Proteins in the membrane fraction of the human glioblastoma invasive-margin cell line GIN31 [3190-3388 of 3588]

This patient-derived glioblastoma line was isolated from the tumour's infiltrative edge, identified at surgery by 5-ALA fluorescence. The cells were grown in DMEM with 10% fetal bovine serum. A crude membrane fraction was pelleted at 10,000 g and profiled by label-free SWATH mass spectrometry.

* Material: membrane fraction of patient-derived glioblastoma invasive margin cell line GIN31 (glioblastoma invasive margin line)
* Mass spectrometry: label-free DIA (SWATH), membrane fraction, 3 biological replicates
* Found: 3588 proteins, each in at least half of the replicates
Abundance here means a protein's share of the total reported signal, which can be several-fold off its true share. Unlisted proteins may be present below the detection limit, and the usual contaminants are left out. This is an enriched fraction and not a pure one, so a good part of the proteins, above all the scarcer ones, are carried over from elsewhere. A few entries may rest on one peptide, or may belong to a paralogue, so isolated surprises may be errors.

Rank	Gene	Name	Share (ppm)	Usual location
3190	HERC4	Probable E3 ubiquitin-protein ligase HERC4	20	cytoplasm and cytosol
3191	CYTH2/CYTH1/CYTH3	Cytohesin-2	19	cell membrane and cytoplasm
3192	AP3M1	AP-3 complex subunit mu-1	19	Golgi and cytoplasmic vesicle membrane
3193	STX6	Syntaxin-6	19	Golgi and recycling endosome membrane
3194	THNSL1	Threonine synthase-like 1	19	
3195	JPH2	Junctophilin-2	19	cell membrane and sarcoplasmic reticulum membrane
3196	UBTD1	Ubiquitin domain-containing protein 1	19	
3197	MRM1	rRNA methyltransferase 1, mitochondrial	19	mitochondrion
3198	PTPRE	Receptor-type tyrosine-protein phosphatase epsilon	19	cell membrane and cytoplasm
3199	THUMPD3	tRNA (guanine(6)-N(2))-methyltransferase THUMP3	19	cytoplasm
3200	KEAP1	Kelch-like ECH-associated protein 1	19	cytoplasm and nucleus
3201	UQCRH	Cytochrome b-c1 complex subunit 6, mitochondrial	19	mitochondrion
3202	UBLCP1	Ubiquitin-like domain-containing CTD phosphatase 1	19	nucleus
3203	NFASC	Neurofascin	19	cell membrane and cell junction
3204	CCDC93	Coiled-coil domain-containing protein 93	19	early endosome
3205	ARMC9	LisH domain-containing protein ARMC9	19	cytoplasm and cytoskeleton
3206	NLN	Neurolysin, mitochondrial	19	mitochondrion and cytoplasm
3207	TRMT1L	tRNA (guanine(27)-N(2))-dimethyltransferase	19	nucleus and nucleolus
3208	GIGYF2	GRB10-interacting GYF protein 2	19	
3209	MRI1	Methylthioribose-1-phosphate isomerase	19	nucleus and cytoplasm
3210	RAB4A	Ras-related protein Rab-4A	19	membrane and cytoplasm
3211	UBE2J1	Ubiquitin-conjugating enzyme E2 J1	19	endoplasmic reticulum
3212	IL13RA1	Interleukin-13 receptor subunit alpha-1	19	membrane
3213	MTMR9	Myotubularin-related protein 9	19	cytoplasm and cell projection
3214	WASHC4	WASH complex subunit 4	19	early endosome
3215	MBOAT2	Membrane-bound glycerophospholipid O-acyltransferase 2	19	endoplasmic reticulum
3216	CARHSP1	Calcium-regulated heat-stable protein 1	19	cytoplasm and p-body
3217	AAMDC	Mth938 domain-containing protein	19	cytoplasm
3218	RBMS2	RNA-binding motif, single-stranded-interacting protein 2	19	nucleus
3219	EMG1	Ribosomal RNA small subunit methyltransferase NEP1	19	nucleus and nucleolus
3220	SNW1	SNW domain-containing protein 1	19	nucleus
3221	NDUFAF5	Arginine-hydroxylase NDUFAF5, mitochondrial	19	mitochondrion
3222	SHISA4	Protein shisa-4	19	membrane
3223	DUSP3	Dual specificity protein phosphatase 3	18	nucleus and cytoplasm
3224	NUP88	Nuclear pore complex protein Nup88	18	nucleus and nuclear pore complex
3225	CDC5L	Cell division cycle 5-like protein	18	nucleus and cytoplasm
3226	ECSIT	Evolutionarily conserved signaling intermediate in Toll pathway, mitochondrial	18	cytoplasm and nucleus
3227	TRNT1	CCA tRNA nucleotidyltransferase 1, mitochondrial	18	mitochondrion and cytoplasm
3228	ALG13	UDP-N-acetylglucosamine transferase subunit ALG13	18	endoplasmic reticulum
3229	SF3A2	Splicing factor 3A subunit 2	18	nucleus
3230	GSPT2	Eukaryotic peptide chain release factor GTP-binding subunit ERF3B	18	cytoplasm
3231	RPA1	Replication protein A 70 kDa DNA-binding subunit	18	nucleus and pml body
3232	RNF167	E3 ubiquitin-protein ligase RNF167	18	lysosome and endosome membrane
3233	TXNDC9	Thioredoxin domain-containing protein 9	18	cytoplasm and nucleus
3234	PCM1	Pericentriolar material 1 protein	18	cytoplasm and cytoskeleton
3235	ITFG1	T-cell immunomodulatory protein	18	secreted and membrane
3236	AIF1L	Allograft inflammatory factor 1-like	18	cytoplasm and cytoskeleton
3237	SLK	STE20-like serine/threonine-protein kinase	18	cytoplasm
3238	MRPL32	Large ribosomal subunit protein bL32m	18	mitochondrion
3239	SLC35A4	SLC35A4 upstream open reading frame protein	18	mitochondrion
3240	RBBP4	Histone-binding protein RBBP4	18	nucleus and chromosome
3241	APH1B	Gamma-secretase subunit APH-1B	18	membrane
3242	CMSS1	Protein CMSS1	18	
3243	VRK1	Serine/threonine-protein kinase VRK1	18	nucleus and cytoplasm
3244	COMMD4	COMM domain-containing protein 4	18	cytoplasm and nucleus
3245	STX3	Syntaxin-3	18	apical cell membrane and nucleus
3246	DCTN4	Dynactin subunit 4	18	cytoplasm and cytoskeleton
3247	FNTB	Protein farnesyltransferase subunit beta	18	
3248	RHBDF2	Inactive rhomboid protein 2	18	endoplasmic reticulum and cell membrane
3249	VPS51	Vacuolar protein sorting-associated protein 51 homolog	18	Golgi and recycling endosome
3250	BPNT1	3'(2'),5'-bisphosphate nucleotidase 1	18	
3251	GOPC	Golgi-associated PDZ and coiled-coil motif-containing protein	18	cytoplasm and Golgi
3252	TOM1L2	TOM1-like protein 2	18	
3253	GPR176	G-protein coupled receptor 176	18	cell membrane
3254	PPP3R1	Calcineurin subunit B type 1	18	cytoplasm and cytosol
3255	CSNK2A2	Casein kinase II subunit alpha'	18	nucleus and cytoplasm
3256	ASCC1	Activating signal cointegrator 1 complex subunit 1	17	nucleus
3257	GSTZ1	Maleylacetoacetate isomerase	17	cytoplasm
3258	SLC35F2	Solute carrier family 35 member F2	17	membrane
3259	PATL1	Protein PAT1 homolog 1	17	cytoplasm and p-body
3260	XPO5	Exportin-5	17	nucleus and cytoplasm
3261	CELF2	CUGBP Elav-like family member 2	17	nucleus and cytoplasm
3262	MRPS14	Small ribosomal subunit protein uS14m	17	mitochondrion
3263	SIPA1L3	Signal-induced proliferation-associated 1-like protein 3	17	apical cell membrane
3264	SLC26A2	Sulfate transporter	17	cell membrane and apical cell membrane
3265	FASTKD2	FAST kinase domain-containing protein 2, mitochondrial	17	mitochondrion
3266	PRR11	Proline-rich protein 11	17	cytoplasm and nucleus
3267	MCM4	DNA replication licensing factor MCM4	17	nucleus and chromosome
3268	PALS1	Protein PALS1	17	Golgi and cell membrane
3269	CCDC134	Coiled-coil domain-containing protein 134	17	endoplasmic reticulum and secreted
3270	TTC1	Tetratricopeptide repeat protein 1	17	
3271	SLC39A7	Zinc transporter SLC39A7	17	endoplasmic reticulum and Golgi
3272	RRP1B	Ribosomal RNA processing protein 1 homolog B	17	nucleus and nucleolus
3273	ATXN10	Ataxin-10	17	cytoplasm and perinuclear region
3274	FILIP1L	Filamin A-interacting protein 1-like	17	cytoplasm and membrane
3275	DNAJB14	DnaJ homolog subfamily B member 14	17	endoplasmic reticulum and nucleus
3276	CIP2A	Protein CIP2A	17	cytoplasm and chromosome
3277	AGPAT4	1-acyl-sn-glycerol-3-phosphate acyltransferase delta	17	endoplasmic reticulum
3278	GGCX	Vitamin K-dependent gamma-carboxylase	17	endoplasmic reticulum
3279	VMA22	Vacuolar ATPase assembly protein VMA22	17	endosome and lysosome
3280	POLR1G	DNA-directed RNA polymerase I subunit RPA34	17	nucleus and nucleolus
3281	PAPSS1	Bifunctional 3'-phosphoadenosine 5'-phosphosulfate synthase 1	17	
3282	ATL1	Atlastin-1	17	endoplasmic reticulum and Golgi
3283	MCTP2	Multiple C2 and transmembrane domain-containing protein 2	17	membrane
3284	TRABD	TraB domain-containing protein	17	
3285	MCOLN1	Mucolipin-1	17	late endosome membrane and lysosome
3286	ARHGEF40	Rho guanine nucleotide exchange factor 40	17	cytoplasm
3287	THOP1	Thimet oligopeptidase	17	cytoplasm
3288	SPR	Sepiapterin reductase	17	cytoplasm
3289	ABCB8	Mitochondrial potassium channel ATP-binding subunit	17	mitochondrion
3290	OVCA2	Esterase OVCA2	17	
3291	PANX1	Pannexin-1	17	cell membrane and endoplasmic reticulum
3292	RBBP9	Serine hydrolase RBBP9	17	
3293	SNRNP70	U1 small nuclear ribonucleoprotein 70 kDa	17	nucleus and nucleoplasm
3294	RMC1	Regulator of MON1-CCZ1 complex	16	lysosome and late endosome membrane
3295	LDAH	Lipid droplet-associated hydrolase	16	lipid droplet and endoplasmic reticulum
3296	CHMP4A	Charged multivesicular body protein 4a	16	cytoplasmic vesicle membrane and late endosome membrane
3297	CRYZL1	Quinone oxidoreductase-like protein 1	16	early endosome
3298	RNF214	RING finger protein 214	16	
3299	MTFR1L	Mitochondrial fission regulator 1-like	16	mitochondrion
3300	ZDHHC18	Palmitoyltransferase ZDHHC18	16	Golgi
3301	QRSL1	Glutamyl-tRNA(Gln) amidotransferase subunit A, mitochondrial	16	mitochondrion
3302	ENTPD6	Ectonucleoside triphosphate diphosphohydrolase 6	16	Golgi and secreted
3303	SLMAP	Sarcolemmal membrane-associated protein	16	cell membrane and sarcolemma
3304	DCUN1D3	DCN1-like protein 3	16	cell membrane and cytoplasm
3305	NUP43	Nucleoporin Nup43	16	chromosome and centromere
3306	FASTKD5	FAST kinase domain-containing protein 5, mitochondrial	16	mitochondrion
3307	PPP6R1	Serine/threonine-protein phosphatase 6 regulatory subunit 1	16	cytoplasm
3308	NRBP1	Nuclear receptor-binding protein	16	cytoplasm and cell cortex
3309	PPIL3	Peptidyl-prolyl cis-trans isomerase-like 3	16	
3310	NUP133	Nuclear pore complex protein Nup133	16	nucleus and nuclear pore complex
3311	GOLGA1	Golgin subfamily A member 1	16	Golgi and cytoplasmic vesicle
3312	EXOSC2	Exosome complex component RRP4	16	cytoplasm and nucleus
3313	PSPH	Phosphoserine phosphatase	16	cytoplasm and cytosol
3314	PBK	Lymphokine-activated killer T-cell-originated protein kinase	16	
3315	SAMHD1	Deoxynucleoside triphosphate triphosphohydrolase SAMHD1	16	nucleus and chromosome
3316	CD320	CD320 antigen	16	cell membrane
3317	STRN3	Striatin-3	16	cytoplasm and membrane
3318	RAB3D	Ras-related protein Rab-3D	16	cell membrane
3319	GIPC2	PDZ domain-containing protein GIPC2	16	cytoplasm
3320	EPN2	Epsin-2	16	cytoplasm and cytoplasmic vesicle
3321	TMEM131	Transmembrane protein 131	16	membrane
3322	STRN	Striatin	16	cytoplasm and membrane
3323	PRPS2	Ribose-phosphate pyrophosphokinase 2	16	
3324	PPP2R5E	Serine/threonine-protein phosphatase 2A 56 kDa regulatory subunit epsilon isoform	16	cytoplasm
3325	PTK2	Focal adhesion kinase 1	16	cell junction and focal adhesion
3326	RTF2	Replication termination factor 2	16	chromosome
3327	LYPLA2	Acyl-protein thioesterase 2	16	cytoplasm
3328	TBC1D20	TBC1 domain family member 20	16	membrane
3329	USP15	Ubiquitin carboxyl-terminal hydrolase 15	15	cytoplasm and nucleus
3330	ST7	Suppressor of tumorigenicity 7 protein	15	membrane
3331	L2HGDH	L-2-hydroxyglutarate dehydrogenase, mitochondrial	15	mitochondrion
3332	UBAP2	Ubiquitin-associated protein 2	15	nucleus and chromosome
3333	UCHL3	Ubiquitin carboxyl-terminal hydrolase isozyme L3	15	cytoplasm
3334	LPCAT4	Lysophospholipid acyltransferase LPCAT4	15	endoplasmic reticulum
3335	XPNPEP1	Xaa-Pro aminopeptidase 1	15	cytoplasm and cytosol
3336	SLC25A19	Mitochondrial thiamine pyrophosphate carrier	15	mitochondrion
3337	DCPS	m7GpppX diphosphatase	15	cytoplasm and nucleus
3338	PLEKHB2	Pleckstrin homology domain-containing family B member 2	15	recycling endosome membrane
3339	NUDT1	Oxidized purine nucleoside triphosphate hydrolase	15	cytoplasm and cytosol
3340	PEX1	Peroxisomal ATPase PEX1	15	cytoplasm and cytosol
3341	ERBB2	Receptor tyrosine-protein kinase erbB-2	15	cell membrane and cell projection
3342	ALG12	Dol-P-Man:Man(7)GlcNAc(2)-PP-Dol alpha-1,6-mannosyltransferase	15	endoplasmic reticulum
3343	SLC37A3	Sugar phosphate exchanger 3	15	endoplasmic reticulum and lysosome
3344	RDH13	Retinol dehydrogenase 13	15	mitochondrion
3345	USP12/USP46	Ubiquitin carboxyl-terminal hydrolase 12	15	nucleus and cytoplasm
3346	OARD1	ADP-ribose glycohydrolase OARD1	15	nucleus and nucleoplasm
3347	COA7	Cytochrome c oxidase assembly factor 7	15	mitochondrion
3348	ARHGEF10	Rho guanine nucleotide exchange factor 10	15	
3349	VPS50	Syndetin	15	recycling endosome and membrane
3350	ACADS	Short-chain specific acyl-CoA dehydrogenase, mitochondrial	15	mitochondrion
3351	RBM26	RNA-binding protein 26	15	
3352	ANKMY2	Ankyrin repeat and MYND domain-containing protein 2	15	cell projection and cilium
3353	NSUN5	28S rRNA (cytosine-C(5))-methyltransferase	15	nucleus and nucleolus
3354	DHX57	Putative ATP-dependent RNA helicase DHX57	15	
3355	FAF1	FAS-associated factor 1	15	nucleus
3356	RBM42	RNA-binding protein 42	14	nucleus and cytoplasm
3357	GBF1	Golgi-specific brefeldin A-resistance guanine nucleotide exchange factor 1	14	Golgi and endoplasmic reticulum
3358	KNSTRN	Small kinetochore-associated protein	14	nucleus and chromosome
3359	ALG3	Dol-P-Man:Man(5)GlcNAc(2)-PP-Dol alpha-1,3-mannosyltransferase	14	endoplasmic reticulum
3360	GTF3C1	General transcription factor 3C polypeptide 1	14	nucleus
3361	SHQ1	Protein SHQ1 homolog	14	cytoplasm and cytosol
3362	CCDC80	Coiled-coil domain-containing protein 80	14	secreted and extracellular space
3363	PRPSAP2	Phosphoribosyl pyrophosphate synthase-associated protein 2	14	
3364	LPGAT1	Acyl-CoA:lysophosphatidylglycerol acyltransferase 1	14	endoplasmic reticulum
3365	TXNIP	Thioredoxin-interacting protein	14	cytoplasm and nucleus
3366	SLC25A17	Peroxisomal membrane protein PMP34	14	cytoplasm and peroxisome
3367	NUP35	Nucleoporin NUP35	14	nucleus and nuclear pore complex
3368	GOSR1	Golgi SNAP receptor complex member 1	14	Golgi
3369	WDR74	WD repeat-containing protein 74	14	nucleus and nucleolus
3370	FLAD1	FAD synthase	14	mitochondrion and cytoplasm
3371	NPR2	Atrial natriuretic peptide receptor 2	14	cell membrane
3372	EXOSC6	Exosome complex component MTR3	14	cytoplasm and nucleus
3373	GALNS	N-acetylgalactosamine-6-sulfatase	14	lysosome
3374	CHPT1	Cholinephosphotransferase 1	14	Golgi
3375	OSBPL10	Oxysterol-binding protein-related protein 10	14	cytoplasm and cytoskeleton
3376	AGO3	Protein argonaute-3	14	cytoplasm and p-body
3377	NIBAN1	Protein Niban 1	14	cytoplasm and membrane
3378	TRAF1	TNF receptor-associated factor 1	14	
3379	TMF1	TATA element modulatory factor	14	cytoplasm and nucleus
3380	TPST1	Protein-tyrosine sulfotransferase 1	14	Golgi
3381	PLSCR3	Phospholipid scramblase 3	14	mitochondrion and nucleus
3382	FAM210A	Protein FAM210A	13	membrane and mitochondrion
3383	NF1	Neurofibromin	13	nucleus and nucleolus
3384	MKRN2	E3 ubiquitin-protein ligase makorin-2	13	cytoplasm and nucleus
3385	PACS1	Phosphofurin acidic cluster sorting protein 1	13	Golgi
3386	CCAR2	Cell cycle and apoptosis regulator protein 2	13	nucleus and cytoplasm
3387	STRIP1	Striatin-interacting protein 1	13	cytoplasm
3388	CTPS2	CTP synthase 2	13	